Phe-Leu

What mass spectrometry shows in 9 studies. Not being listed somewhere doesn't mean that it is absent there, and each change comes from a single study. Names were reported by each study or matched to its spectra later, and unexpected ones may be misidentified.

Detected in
• blood serum (Homo sapiens) | 2 studies
• cultured cells (Eggerthella lenta) | 1 study
• cultured cells (Fusobacterium nucleatum) | 1 study
• jejunum lumen (Homo sapiens) | 1 study
• feces (Homo sapiens) | 1 study
• intestinal lumen (Homo sapiens) | 1 study
• stool (Homo sapiens) | 1 study
• A549 cells (Homo sapiens) | 1 study
• A549 cells (Homo sapiens with Rickettsia parkeri) | 1 study
• cecal contents (Mus musculus) | 1 study
• cecal contents (Mus musculus with Eggerthella lenta) | 1 study
• large intestine contents (Mus musculus) | 1 study
• large intestine contents (Mus musculus with Eggerthella lenta) | 1 study
• small intestine contents (Mus musculus) | 1 study
• small intestine contents (Mus musculus with Eggerthella lenta) | 1 study
• cerebral cortex (Mus musculus) | 1 study

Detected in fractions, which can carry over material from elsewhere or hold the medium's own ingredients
• cultured cells, culture medium (Eggerthella lenta) | 1 study

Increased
• age 2 months vs birth, in feces of infants and young children: 2.6-fold (n=40)
• age 6 months vs birth, in feces of infants and young children: 3.1-fold (n=40)
• age 24 months vs birth, in feces of infants and young children: 2.8-fold (n=40)

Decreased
• 48 h vs 6 h of growth in CHG medium, in anaerobic liquid cultures of Fusobacterium nucleatum (cells and medium): 22-fold (n=3)
• 48 h vs 6 h of growth in Gifu medium, in anaerobic liquid cultures of Fusobacterium nucleatum (cells and medium): 4.7-fold (n=3)
• 48 h vs 6 h of growth in Mega medium, in anaerobic liquid cultures of Fusobacterium nucleatum (cells and medium): 20-fold (n=3)